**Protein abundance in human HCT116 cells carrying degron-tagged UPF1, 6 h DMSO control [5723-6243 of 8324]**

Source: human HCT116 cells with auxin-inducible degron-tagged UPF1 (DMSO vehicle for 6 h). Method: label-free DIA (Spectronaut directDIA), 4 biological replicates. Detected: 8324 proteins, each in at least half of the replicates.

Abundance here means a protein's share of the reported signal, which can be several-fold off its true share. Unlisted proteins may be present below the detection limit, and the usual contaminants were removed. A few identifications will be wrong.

gene	description	abundance (ppm)
SYS1	Protein SYS1 homolog	8.4
VPS26C	Vacuolar protein sorting-associated protein 26C	8.4
PSMC3IP	Homologous-pairing protein 2 homolog	8.4
SEL1L3	Protein sel-1 homolog 3	8.4
SMG7	Nonsense-mediated mRNA decay factor SMG7	8.4
CCDC127	Coiled-coil domain-containing protein 127	8.4
CRCP	DNA-directed RNA polymerase III subunit RPC9	8.4
SRGAP1	SLIT-ROBO Rho GTPase-activating protein 1	8.4
NAGLU	Alpha-N-acetylglucosaminidase	8.4
POM121	Nuclear envelope pore membrane protein POM 121	8.4
PI4K2B	Phosphatidylinositol 4-kinase type 2-beta	8.4
KIF3A	Kinesin-like protein KIF3A	8.4
ZFTRAF1	Zinc finger TRAF-type-containing protein 1	8.4
FARP1	FERM, ARHGEF and pleckstrin domain-containing protein 1	8.4
BORCS7	BLOC-1-related complex subunit 7	8.4
MTFR2	Mitochondrial fission regulator 2	8.4
GIT2	ARF GTPase-activating protein GIT2	8.3
NUDT8	Mitochondrial coenzyme A diphosphatase NUDT8	8.3
TRIO	Triple functional domain protein	8.3
ERICH1	Glutamate-rich protein 1	8.3
SIRT3	NAD-dependent protein deacetylase sirtuin-3, mitochondrial	8.3
BRAP	BRCA1-associated protein	8.3
ENOSF1	Mitochondrial enolase superfamily member 1	8.3
HDAC4	Histone deacetylase 4	8.3
PTPN3	Tyrosine-protein phosphatase non-receptor type 3	8.3
A0A2R8Y7U2	COMM domain-containing protein	8.3
PPIP5K2	Inositol hexakisphosphate and diphosphoinositol-pentakisphosphate kinase 2	8.3
CCNT2	Cyclin-T2	8.3
MED11	Mediator of RNA polymerase II transcription subunit 11	8.3
FOXJ2	Forkhead box protein J2	8.3
STX16-NPEPL1	STX16-NPEPL1 readthrough (NMD candidate)	8.3
PRDM10	PR domain zinc finger protein 10	8.3
TAF1B	TATA box-binding protein-associated factor RNA polymerase I subunit B	8.3
TSPAN4	Tetraspanin-4	8.3
EPS8L1	Epidermal growth factor receptor kinase substrate 8-like protein 1	8.2
RCOR1	REST corepressor 1	8.2
RAB17	Ras-related protein Rab-17	8.2
C2CD2	C2 domain-containing protein 2	8.2
RELCH	RAB11-binding protein RELCH	8.2
FAM168B	Myelin-associated neurite-outgrowth inhibitor	8.2
THAP11	THAP domain-containing protein 11	8.2
ABHD3	Phospholipase ABHD3	8.2
PIK3R2	Phosphatidylinositol 3-kinase regulatory subunit beta	8.2
ZKSCAN1	Zinc finger protein with KRAB and SCAN domains 1	8.2
PGK2	Phosphoglycerate kinase 2	8.2
URGCP	Up-regulator of cell proliferation	8.2
SPRYD7	SPRY domain-containing protein 7	8.2
TNRC18	Trinucleotide repeat-containing gene 18 protein	8.2
TNRC6A	Trinucleotide repeat-containing gene 6A protein	8.2
DCTN5	Dynactin subunit 5	8.1
POLR2K	DNA-directed RNA polymerases I, II, and III subunit RPABC4	8.1
TMEM50B	Transmembrane protein 50B	8.1
REEP3	Receptor expression-enhancing protein 3	8.1
USP33	Ubiquitin carboxyl-terminal hydrolase 33	8.1
TLCD1	TLC domain-containing protein 1	8.1
USP34	Ubiquitin carboxyl-terminal hydrolase 34	8.1
ARIH2	E3 ubiquitin-protein ligase ARIH2	8.1
FAM83B	Protein FAM83B	8.1
NFE2L1	Endoplasmic reticulum membrane sensor NFE2L1	8.1
TRAPPC12	Trafficking protein particle complex subunit 12	8.1
SAP30	Histone deacetylase complex subunit SAP30	8.1
MTF2	Metal-response element-binding transcription factor 2	8.1
PIP4P2	Type 2 phosphatidylinositol 4,5-bisphosphate 4-phosphatase	8.1
EPM2AIP1	EPM2A-interacting protein 1	8.1
CIT	Citron Rho-interacting kinase	8.1
ATG101	Autophagy-related protein 101	8.1
C15orf40	UPF0235 protein C15orf40	8.1
TRAPPC2B	Trafficking protein particle complex subunit 2B	8.1
UHRF1BP1		8.1
R3HCC1	R3H and coiled-coil domain-containing protein 1	8.1
FBXO38	F-box only protein 38	8
PKNOX1	Homeobox protein PKNOX1	8
ULBP2	UL16-binding protein 2	8
NSL1	Kinetochore-associated protein NSL1 homolog	8
ACAP2	Arf-GAP with coiled-coil, ANK repeat and PH domain-containing protein 2	8
C5orf15		8
BRPF3	Bromodomain and PHD finger-containing protein 3	8
RNF170	E3 ubiquitin-protein ligase RNF170	8
RMI2	RecQ-mediated genome instability protein 2	8
SDHAF2	Succinate dehydrogenase assembly factor 2, mitochondrial	8
AJUBA	LIM domain-containing protein ajuba	8
SCRIB	SCRIB overlapping open reading frame protein	8
MYCBP2	E3 ubiquitin-protein ligase MYCBP2	8
CCDC91	Coiled-coil domain-containing protein 91	8
UBR3	E3 ubiquitin-protein ligase UBR3	8
CTDSPL	CTD small phosphatase-like protein	8
OARD1	ADP-ribose glycohydrolase OARD1	8
PAPOLG	Poly(A) polymerase gamma	8
OPLAH	5-oxoprolinase	8
AMDHD2	N-acetylglucosamine-6-phosphate deacetylase	8
EPC2	Enhancer of polycomb homolog 2	8
LYSMD3	LysM and putative peptidoglycan-binding domain-containing protein 3	8
CFAP36	Cilia- and flagella-associated protein 36	8
LCOR	Ligand-dependent corepressor	8
SPG7	Mitochondrial inner membrane m-AAA protease component paraplegin	8
MLST8	Target of rapamycin complex subunit LST8	8
MTRF1L	Peptide chain release factor 1-like, mitochondrial	8
APTX	Aprataxin	8
TIMM29	Mitochondrial import inner membrane translocase subunit Tim29	8
ANO1	Anoctamin-1	7.9
SP2	Transcription factor Sp2	7.9
DNLZ	DNL-type zinc finger protein	7.9
TCTN3	Tectonic-3	7.9
RAB38	Ras-related protein Rab-38	7.9
NCKIPSD	NCK-interacting protein with SH3 domain	7.9
SREBF1	Sterol regulatory element-binding protein 1	7.9
CHD7	Chromodomain-helicase-DNA-binding protein 7	7.9
C18orf21	UPF0711 protein C18orf21	7.9
LGALSL	Galectin-related protein	7.9
AHR	Aryl hydrocarbon receptor	7.9
IREB2	Iron-responsive element-binding protein 2	7.9
AOC1	Diamine oxidase [copper-containing]	7.9
DFFB	DNA fragmentation factor subunit beta	7.9
PTCD2	Pentatricopeptide repeat-containing protein 2, mitochondrial	7.9
ZNF512B	Zinc finger protein 512B	7.9
TNRC6B	Trinucleotide repeat-containing gene 6B protein	7.9
NRBF2	Nuclear receptor-binding factor 2	7.9
LAMB2	Laminin subunit beta-2	7.9
KIRREL1	Kin of IRRE-like protein 1	7.9
UBE2W	Ubiquitin-conjugating enzyme E2 W	7.9
ZZZ3	ZZ-type zinc finger-containing protein 3	7.9
TRPT1	tRNA 2'-phosphotransferase 1	7.9
PPM1D	Protein phosphatase 1D	7.9
C6orf89	Bombesin receptor-activated protein C6orf89	7.9
MTMR1	Phosphatidylinositol-3-phosphate phosphatase MTMR1	7.9
CAMSAP3	Calmodulin-regulated spectrin-associated protein 3	7.9
LPIN1	Phosphatidate phosphatase LPIN1	7.9
ACSF2	Medium-chain acyl-CoA ligase ACSF2, mitochondrial	7.9
GET1-SH3BGR	Guided entry of tail-anchored proteins factor 1	7.8
LRRC24	Leucine-rich repeat-containing protein 24	7.8
HAUS2	HAUS augmin-like complex subunit 2	7.8
PUS7L	Pseudouridylate synthase PUS7L	7.8
TRAPPC10	Trafficking protein particle complex subunit 10	7.8
CENATAC	Centrosomal AT-AC splicing factor	7.8
MAN2B2	Epididymis-specific alpha-mannosidase	7.8
FN3K	Fructosamine-3-kinase	7.8
WDR20	WD repeat-containing protein 20	7.8
H3BRJ5	Tripartite motif-containing protein 59	7.8
PLXNA1	Plexin-A1	7.8
MANBA	Beta-mannosidase	7.8
GPT2	Alanine aminotransferase 2	7.8
ANKZF1	tRNA endonuclease ANKZF1	7.8
CHURC1	Protein Churchill	7.8
SIRT7	NAD-dependent protein deacetylase sirtuin-7	7.8
SERPINB7	Serpin B7	7.8
ABHD6	Monoacylglycerol lipase ABHD6	7.8
PDK2	[Pyruvate dehydrogenase (acetyl-transferring)] kinase isozyme 2, mitochondrial	7.8
AP1S2	AP-1 complex subunit sigma-2	7.8
NUS1	Dehydrodolichyl diphosphate synthase complex subunit NUS1	7.8
DESI1	Desumoylating isopeptidase 1	7.8
MTFR1	Mitochondrial fission regulator 1	7.8
KIFAP3	Kinesin-associated protein 3	7.8
TRIM21	E3 ubiquitin-protein ligase TRIM21	7.7
NFIL3	Nuclear factor interleukin-3-regulated protein	7.7
DCAF11	DDB1- and CUL4-associated factor 11	7.7
RBPMS2	RNA-binding protein with multiple splicing 2	7.7
MBTPS2	Membrane-bound transcription factor site-2 protease	7.7
MAP1B	Microtubule-associated protein 1B	7.7
DMAC2L	ATP synthase subunit s, mitochondrial	7.7
LTBP3	Latent-transforming growth factor beta-binding protein 3	7.7
CLK1	Dual specificity protein kinase CLK1	7.7
KAT5	Histone acetyltransferase KAT5	7.7
ING3	Inhibitor of growth protein 3	7.7
SEZ6L2	Seizure 6-like protein 2	7.7
CLOCK	Circadian locomoter output cycles protein kaput	7.7
FANCA	Fanconi anemia group A protein	7.7
CIAO3	Cytosolic iron-sulfur assembly component 3	7.7
CYB5R4	Cytochrome b5 reductase 4	7.7
FAM20B	Glycosaminoglycan xylosylkinase	7.7
TMEM132A	Transmembrane protein 132A	7.7
RABGAP1	Rab GTPase-activating protein 1	7.7
GPR107	Protein GPR107	7.7
FADS1	Acyl-CoA (8-3)-desaturase	7.7
NMRAL1	NmrA-like family domain-containing protein 1	7.7
MIOS	GATOR2 complex protein MIOS	7.7
GGPS1	Geranylgeranyl pyrophosphate synthase	7.7
TPRKB	EKC/KEOPS complex subunit TPRKB	7.6
ANKRD30A	Ankyrin repeat domain-containing protein 30A	7.6
C15orf38-AP3S2	Arpin	7.6
F2RL1	Proteinase-activated receptor 2	7.6
EEF1A1P9		7.6
DNAJC5	DnaJ homolog subfamily C member 5	7.6
REPIN1	DNA-binding protein REPIN1	7.6
TRAPPC6B	Trafficking protein particle complex subunit 6B	7.6
FBXL18	F-box/LRR-repeat protein 18	7.6
ZIC3	Zinc finger protein ZIC 3	7.6
SRR	Serine racemase	7.6
TSC2	Tuberin	7.6
NEU1	Sialidase-1	7.6
ARFGEF2	Brefeldin A-inhibited guanine nucleotide-exchange protein 2	7.6
FITM2	Acyl-coenzyme A diphosphatase FITM2	7.6
FAM76A	Protein FAM76A	7.6
CXorf38	Uncharacterized protein CXorf38	7.5
SMAD4	Mothers against decapentaplegic homolog 4	7.5
CEP95	Centrosomal protein of 95 kDa	7.5
KIAA0930	Uncharacterized protein KIAA0930	7.5
PRKCZ	Protein kinase C zeta type	7.5
RECQL5	ATP-dependent DNA helicase Q5	7.5
CRTC1	CREB-regulated transcription coactivator 1	7.5
RABIF	Guanine nucleotide exchange factor MSS4	7.5
RAPGEF6	Rap guanine nucleotide exchange factor 6	7.5
STK4	Serine/threonine-protein kinase 4	7.5
SHKBP1	SH3KBP1-binding protein 1	7.5
LRATD2	Protein LRATD2	7.5
FAM234B	Protein FAM234B	7.5
GTF3C6	General transcription factor 3C polypeptide 6	7.5
ETV3	ETS translocation variant 3	7.5
PKN3	Serine/threonine-protein kinase N3	7.5
ZDHHC20	Palmitoyltransferase ZDHHC20	7.5
DDHD1	Phospholipase DDHD1	7.5
CENPH	Centromere protein H	7.5
TPRG1L	Tumor protein p63-regulated gene 1-like protein	7.5
BRF1	Transcription factor IIIB 90 kDa subunit	7.5
TBC1D23	TBC1 domain family member 23	7.5
GTF2H1	General transcription factor IIH subunit 1	7.5
SEPHS2	Selenide, water dikinase 2	7.5
TAX1BP1	Tax1-binding protein 1	7.5
HOMER3	Homer protein homolog 3	7.5
SOS1	Son of sevenless homolog 1	7.5
TAOK3	Serine/threonine-protein kinase TAO3	7.4
NHEJ1	Non-homologous end-joining factor 1	7.4
MPP2	MAGUK p55 subfamily member 2	7.4
TEX2	Testis-expressed protein 2	7.4
IQSEC1	IQ motif and SEC7 domain-containing protein 1	7.4
PPP1R35	Protein phosphatase 1 regulatory subunit 35	7.4
FOSL2	Fos-related antigen 2	7.4
PCGF2	Polycomb group RING finger protein 2	7.4
ACAD11	Acyl-CoA dehydrogenase family member 11	7.4
KIF1A	Kinesin-like protein KIF1A	7.4
PI4KB	Phosphatidylinositol 4-kinase beta	7.4
MUTYH	Adenine DNA glycosylase	7.4
PHKB	Phosphorylase b kinase regulatory subunit beta	7.4
ING5	Inhibitor of growth protein 5	7.4
TRIM5	Tripartite motif-containing protein 5	7.4
RUSC1	AP-4 complex accessory subunit RUSC1	7.4
DPY19L4	Probable C-mannosyltransferase DPY19L4	7.4
PLOD2	Procollagen-lysine,2-oxoglutarate 5-dioxygenase 2	7.4
RGL3	Ral guanine nucleotide dissociation stimulator-like 3	7.4
PSTPIP2	Proline-serine-threonine phosphatase-interacting protein 2	7.4
SYT7	Synaptotagmin-7	7.4
ARFRP1	ADP-ribosylation factor-related protein 1	7.4
SNX19	Sorting nexin-19	7.4
CRB3	Protein crumbs homolog 3	7.4
TRMT11	tRNA (guanine(10)-N(2))-methyltransferase TRMT11	7.4
PHF10	PHD finger protein 10	7.4
SPPL2B	Signal peptide peptidase-like 2B	7.4
TAF3	Transcription initiation factor TFIID subunit 3	7.4
TANC1	Protein TANC1	7.4
B4GALT1	Beta-1,4-galactosyltransferase 1	7.4
VARS2	Valine--tRNA ligase, mitochondrial	7.4
HEATR5B	HEAT repeat-containing protein 5B	7.4
TM7SF3	Transmembrane 7 superfamily member 3	7.4
ZFYVE27	Protrudin	7.4
TMED3	Transmembrane emp24 domain-containing protein 3	7.4
SLC25A29	Mitochondrial basic amino acids transporter	7.4
PRR5-ARHGAP8	PRR5-ARHGAP8 readthrough	7.4
ZFC3H1	Zinc finger C3H1 domain-containing protein	7.3
AMN1	Protein AMN1 homolog	7.3
RNF213	E3 ubiquitin-protein ligase RNF213	7.3
USP28	Ubiquitin carboxyl-terminal hydrolase 28	7.3
RBM47	RNA-binding protein 47	7.3
GRAMD1A	Protein Aster-A	7.3
BIRC2	Baculoviral IAP repeat-containing protein 2	7.3
KCTD3	BTB/POZ domain-containing protein KCTD3	7.3
SYTL3	Synaptotagmin-like protein 3	7.3
TCF7L2	Transcription factor 7-like 2	7.3
STX4	Syntaxin-4	7.3
PRUNE1	Exopolyphosphatase PRUNE1	7.3
REXO1	RNA exonuclease 1 homolog	7.3
LYSMD2	LysM and putative peptidoglycan-binding domain-containing protein 2	7.3
PPM1H	Protein phosphatase 1H	7.3
DTX2	Probable E3 ubiquitin-protein ligase DTX2	7.3
ANKRD54	Ankyrin repeat domain-containing protein 54	7.3
EXO1	Exonuclease 1	7.3
CHD9	Chromodomain-helicase-DNA-binding protein 9	7.3
ESRRA	Steroid hormone receptor ERR1	7.3
RALGPS2	Ras-specific guanine nucleotide-releasing factor RalGPS2	7.2
CDC25C	M-phase inducer phosphatase 3	7.2
SBF1	Myotubularin-related protein 5	7.2
NKAPD1	Uncharacterized protein NKAPD1	7.2
USP42	Ubiquitin carboxyl-terminal hydrolase 42	7.2
FXYD5	FXYD domain-containing ion transport regulator 5	7.2
SGMS2	Phosphatidylcholine:ceramide cholinephosphotransferase 2	7.2
HMG20A	High mobility group protein 20A	7.2
FRA10AC1	Protein FRA10AC1	7.2
IFI35	Interferon-induced 35 kDa protein	7.2
PLAU	Urokinase-type plasminogen activator	7.2
ZNFX1	NFX1-type zinc finger-containing protein 1	7.2
CSPG4	Chondroitin sulfate proteoglycan 4	7.2
CHTF8	Chromosome transmission fidelity protein 8 homolog	7.2
HASPIN	Serine/threonine-protein kinase haspin	7.2
SEPTIN6	Septin-6	7.2
BAG1	BAG family molecular chaperone regulator 1	7.2
FNIP1	Folliculin-interacting protein 1	7.2
SKIV2L		7.2
YAF2	YY1-associated factor 2	7.2
BCAR3	Breast cancer anti-estrogen resistance protein 3	7.2
ZBTB40	Zinc finger and BTB domain-containing protein 40	7.2
DHTKD1	2-oxoadipate dehydrogenase complex component E1	7.1
AMMECR1	Nuclear protein AMMECR1	7.1
ELF2	ETS-related transcription factor Elf-2	7.1
TMEM131	Transmembrane protein 131	7.1
TLE5	TLE family member 5	7.1
ADNP2	Activity-dependent neuroprotector homeobox protein 2	7.1
CYBC1	Cytochrome b-245 chaperone 1	7.1
UBE2J2	Ubiquitin-conjugating enzyme E2 J2	7.1
SIRT6	NAD-dependent protein deacylase sirtuin-6	7.1
SAP30L	Histone deacetylase complex subunit SAP30L	7.1
FAM171A2	Protein FAM171A2	7.1
FKBP7	Peptidyl-prolyl cis-trans isomerase FKBP7	7.1
DZANK1	Double zinc ribbon and ankyrin repeat-containing protein 1	7.1
LIN54	Protein lin-54 homolog	7.1
RFX3	Transcription factor RFX3	7.1
CXCL16	C-X-C motif chemokine 16	7.1
RFWD3	E3 ubiquitin-protein ligase RFWD3	7.1
VPS35L	VPS35 endosomal protein-sorting factor-like	7.1
STK32C	Serine/threonine-protein kinase 32C	7.1
ROR2	Tyrosine-protein kinase transmembrane receptor ROR2	7.1
TRADD	Tumor necrosis factor receptor type 1-associated DEATH domain protein	7.1
NDEL1	Nuclear distribution protein nudE-like 1	7.1
CHKA	Choline kinase alpha	7.1
C16orf74	Uncharacterized protein C16orf74	7.1
FAM133B	Protein FAM133B	7.1
CARNMT1	Carnosine N-methyltransferase	7.1
VPS13A	Intermembrane lipid transfer protein VPS13A	7.1
ULBP1	UL16-binding protein 1	7
BAK1	Bcl-2 homologous antagonist/killer	7
GLMP	Glycosylated lysosomal membrane protein	7
ANAPC15	Anaphase-promoting complex subunit 15	7
DOCK1	Dedicator of cytokinesis protein 1	7
CNOT4	CCR4-NOT transcription complex subunit 4	7
TNFSF9	Tumor necrosis factor ligand superfamily member 9	7
MTMR6	Phosphatidylinositol-3,5-bisphosphate 3-phosphatase MTMR6	7
ITFG1	T-cell immunomodulatory protein	7
KLF4	Krueppel-like factor 4	7
RPAP2	Putative RNA polymerase II subunit B1 CTD phosphatase RPAP2	7
INPP5A	Inositol polyphosphate-5-phosphatase A	7
ALKBH7	Alpha-ketoglutarate-dependent dioxygenase alkB homolog 7, mitochondrial	7
OBI1	ORC ubiquitin ligase 1	7
TTC38	Tetratricopeptide repeat protein 38	7
TAF1	Transcription initiation factor TFIID subunit 1	7
NDFIP2	NEDD4 family-interacting protein 2	7
RELN	Reelin	7
TMEM50A	Transmembrane protein 50A	7
RPGRIP1L	Protein fantom	7
TRIM38	E3 ubiquitin-protein ligase TRIM38	7
SKA2	Spindle and kinetochore-associated protein 2	7
WASHC3	WASH complex subunit 3	7
CYP4F3	Cytochrome P450 4F3	7
DDX58		6.9
NPRL3	GATOR1 complex protein NPRL3	6.9
B3GNT3	N-acetyllactosaminide beta-1,3-N-acetylglucosaminyltransferase 3	6.9
CBWD2		6.9
ZNF740	Zinc finger protein 740	6.9
RAI1	Retinoic acid-induced protein 1	6.9
PKIB	cAMP-dependent protein kinase inhibitor beta	6.9
KIAA1191	Putative monooxygenase p33MONOX	6.9
KIF13B	Kinesin-like protein KIF13B	6.9
THAP4	Peroxynitrite isomerase THAP4	6.9
CENPS	Centromere protein S	6.9
KDM3A	Lysine-specific demethylase 3A	6.9
PTPRK	Receptor-type tyrosine-protein phosphatase kappa	6.9
SLC25A28	Mitoferrin-2	6.9
ZFYVE19	Abscission/NoCut checkpoint regulator	6.9
ATG13	Autophagy-related protein 13	6.9
SLC35C1	GDP-fucose transporter 1	6.9
DNAAF2	Protein kintoun	6.9
TRIM13	E3 ubiquitin-protein ligase TRIM13	6.9
TEDC1	Tubulin epsilon and delta complex protein 1	6.9
CAMLG	Guided entry of tail-anchored proteins factor CAMLG	6.9
LYPD3	Ly6/PLAUR domain-containing protein 3	6.9
POP7	Ribonuclease P protein subunit p20	6.9
PHKG2	Phosphorylase b kinase gamma catalytic chain, liver/testis isoform	6.9
CHST14	Carbohydrate sulfotransferase 14	6.9
TAF1C	TATA box-binding protein-associated factor RNA polymerase I subunit C	6.8
MFSD5	Molybdate-anion transporter	6.8
ZNF264	Zinc finger protein 264	6.8
DONSON	Protein downstream neighbor of Son	6.8
STEAP3	Metalloreductase STEAP3	6.8
TRIT1	tRNA dimethylallyltransferase	6.8
MINDY4	Probable ubiquitin carboxyl-terminal hydrolase MINDY-4	6.8
MTR	Methionine synthase	6.8
TASP1	Threonine aspartase 1	6.8
SLCO4A1	Solute carrier organic anion transporter family member 4A1	6.8
EPB41L1	Band 4.1-like protein 1	6.8
RAD51	DNA repair protein RAD51 homolog 1	6.8
CPNE8	Copine-8	6.8
ENSG00000286905		6.8
PPT2	Lysosomal thioesterase PPT2	6.8
RHBDF2	Inactive rhomboid protein 2	6.8
PHACTR4	Phosphatase and actin regulator 4	6.8
SNRNP48	U11/U12 small nuclear ribonucleoprotein 48 kDa protein	6.8
RNF10	E3 ubiquitin-protein ligase RNF10	6.8
ZNF7	Zinc finger protein 7	6.8
ATXN7L3	Ataxin-7-like protein 3	6.8
AMPD3	AMP deaminase 3	6.8
RIOK3	Serine/threonine-protein kinase RIO3	6.8
ARFGAP3	ADP-ribosylation factor GTPase-activating protein 3	6.8
REV3L	DNA polymerase zeta catalytic subunit	6.8
TOR3A	Torsin-3A	6.8
CYP20A1	Cytochrome P450 20A1	6.7
CINP	Cyclin-dependent kinase 2-interacting protein	6.7
EDEM3	ER degradation-enhancing alpha-mannosidase-like protein 3	6.7
TTC37		6.7
USP46	Ubiquitin carboxyl-terminal hydrolase 46	6.7
ZNRF2	E3 ubiquitin-protein ligase ZNRF2	6.7
MAF1	Repressor of RNA polymerase III transcription MAF1 homolog	6.7
GSE1	Genetic suppressor element 1	6.7
TMEM208	Transmembrane protein 208	6.7
LRRC8C	Volume-regulated anion channel subunit LRRC8C	6.7
PLEKHA5	Pleckstrin homology domain-containing family A member 5	6.7
EFNB2	Ephrin-B2	6.7
XXYLT1	Xyloside xylosyltransferase 1	6.7
SACS	Sacsin	6.7
COQ7	NADPH-dependent 3-demethoxyubiquinone 3-hydroxylase, mitochondrial	6.7
SLC25A30	Kidney mitochondrial carrier protein 1	6.7
MOCS1	Molybdenum cofactor biosynthesis protein 1	6.7
MOB2	MOB kinase activator 2	6.7
CENPK	Centromere protein K	6.7
RAB40C	Ras-related protein Rab-40C	6.7
MPLKIP	M-phase-specific PLK1-interacting protein	6.7
CEMIP2	Cell surface hyaluronidase CEMIP2	6.7
CLGN	Calmegin	6.7
TUBBP2		6.7
KLF5	Krueppel-like factor 5	6.7
EXOC1	Exocyst complex component 1	6.7
TGFBR1	TGF-beta receptor type-1	6.7
MICU1	Calcium uptake protein 1, mitochondrial	6.7
IRF3	Interferon regulatory factor 3	6.7
JCAD	Junctional cadherin 5-associated protein	6.7
PCYOX1L	Prenylcysteine oxidase 1-like	6.7
CRTC2	CREB-regulated transcription coactivator 2	6.7
SNAPC4	snRNA-activating protein complex subunit 4	6.7
TBC1D17	TBC1 domain family member 17	6.7
TGS1	Trimethylguanosine synthase	6.7
OXR1	Oxidation resistance protein 1	6.7
STAT2	Signal transducer and activator of transcription 2	6.7
LCP1	Plastin-2	6.7
BOD1	Biorientation of chromosomes in cell division protein 1	6.7
ADAT3	Probable inactive tRNA-specific adenosine deaminase-like protein 3	6.7
SHROOM2	Protein Shroom2	6.6
BTG3	Protein BTG3	6.6
ZFAND3	AN1-type zinc finger protein 3	6.6
ZDHHC6	Palmitoyltransferase ZDHHC6	6.6
PSMG4	Proteasome assembly chaperone 4	6.6
GPR180	Integral membrane protein GPR180	6.6
NFATC2	Nuclear factor of activated T-cells, cytoplasmic 2	6.6
FHOD1	FH1/FH2 domain-containing protein 1	6.6
TBPL1	TATA box-binding protein-like 1	6.6
HIRIP3	HIRA-interacting protein 3	6.6
CHMP4C	Charged multivesicular body protein 4c	6.6
TJAP1	Tight junction-associated protein 1	6.6
ZNF277	Zinc finger protein 277	6.6
ALMS1	Centrosome-associated protein ALMS1	6.6
SLC25A17	Peroxisomal membrane protein PMP34	6.6
RMI1	RecQ-mediated genome instability protein 1	6.6
TTC5	Tetratricopeptide repeat protein 5	6.6
MAD2L1BP	MAD2L1-binding protein	6.6
B3GNTL1	Queuosine-tRNA galactosyltransferase	6.6
FKBP14	Peptidyl-prolyl cis-trans isomerase FKBP14	6.6
PIK3R1	Phosphatidylinositol 3-kinase regulatory subunit alpha	6.6
PPP1R37	Protein phosphatase 1 regulatory subunit 37	6.6
CDCA4	Cell division cycle-associated protein 4	6.6
ARHGAP10	Rho GTPase-activating protein 10	6.6
NUDT16	U8 snoRNA-decapping enzyme	6.6
STOM	Stomatin	6.6
PICK1	PRKCA-binding protein	6.6
ARAF	Serine/threonine-protein kinase A-Raf	6.6
WEE1	Wee1-like protein kinase	6.6
ACY1	Aminoacylase-1	6.6
TMEM38B	Trimeric intracellular cation channel type B	6.6
RBM41	RNA-binding protein 41	6.6
WIPI1	WD repeat domain phosphoinositide-interacting protein 1	6.6
EIF4ENIF1	Eukaryotic translation initiation factor 4E transporter	6.6
AHDC1	Transcription factor Gibbin	6.6
FAM219A	Protein FAM219A	6.6
PHKA2	Phosphorylase b kinase regulatory subunit alpha, liver isoform	6.6
ALG13	UDP-N-acetylglucosamine transferase subunit ALG13	6.6
ATP2A3	Sarcoplasmic/endoplasmic reticulum calcium ATPase 3	6.6
PKIG	cAMP-dependent protein kinase inhibitor gamma	6.6
IRS1	Insulin receptor substrate 1	6.5
RAD17	Cell cycle checkpoint protein RAD17	6.5
STX2	Syntaxin-2	6.5
RIOX1	Ribosomal oxygenase 1	6.5
RDH10	Retinol dehydrogenase 10	6.5
TYSND1	Peroxisomal leader peptide-processing protease	6.5
ZNF800	Zinc finger protein 800	6.5
TEAD3	Transcriptional enhancer factor TEF-5	6.5
PCCA	Propionyl-CoA carboxylase alpha chain, mitochondrial	6.5
DENND10	DENN domain-containing protein 10	6.5
TBC1D2	TBC1 domain family member 2A	6.5
NMI	N-myc-interactor	6.5
TWSG1	Twisted gastrulation protein homolog 1	6.5
PPP4R3B	Serine/threonine-protein phosphatase 4 regulatory subunit 3B	6.5
ELOVL7	Very long chain fatty acid elongase 7	6.5
GBA2	Non-lysosomal glucosylceramidase	6.5
DAPK3	Death-associated protein kinase 3	6.5
GON4L	GON-4-like protein	6.5
RANGRF	Ran guanine nucleotide release factor	6.5
FOXC1	Forkhead box protein C1	6.5
FTH1	Ferritin heavy chain	6.5
TRIB1	Tribbles homolog 1	6.5
PHC1	Polyhomeotic-like protein 1	6.5
MAGEA2B		6.5
FZD7	Frizzled-7	6.5
ARHGAP45	Rho GTPase-activating protein 45	6.5
SFT2D3	Vesicle transport protein SFT2C	6.5
DOT1L	Histone-lysine N-methyltransferase, H3 lysine-79 specific	6.5
LIMK1	LIM domain kinase 1	6.5
KXD1	KxDL motif-containing protein 1	6.5
ENSG00000261512		6.5
ATRN	Attractin	6.5
ZNF827	Zinc finger protein 827	6.4
CRACR2A	EF-hand calcium-binding domain-containing protein 4B	6.4
SLC29A2	Equilibrative nucleoside transporter 2	6.4
RELL1	RELT-like protein 1	6.4
PRKAR2B	cAMP-dependent protein kinase type II-beta regulatory subunit	6.4
SURF2	Surfeit locus protein 2	6.4
KLHL12	Kelch-like protein 12	6.4
MIGA2	Mitoguardin 2	6.4
ARHGAP5	Rho GTPase-activating protein 5	6.4